Title: CDC34 – Cell division cycle 34, Chlorocebus sabaeus

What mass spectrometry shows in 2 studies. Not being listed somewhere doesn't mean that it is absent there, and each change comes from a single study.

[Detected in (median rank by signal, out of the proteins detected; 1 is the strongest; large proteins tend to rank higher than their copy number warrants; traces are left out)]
COS-7 cells | rank 2000 of 7900 (1 study)
Vero E6 cells (Chlorocebus sabaeus with Severe acute respiratory syndrome coronavirus 2) | rank 2700 of 4300 (1 study)
Vero E6 cells | rank 2700 of 4000 (1 study)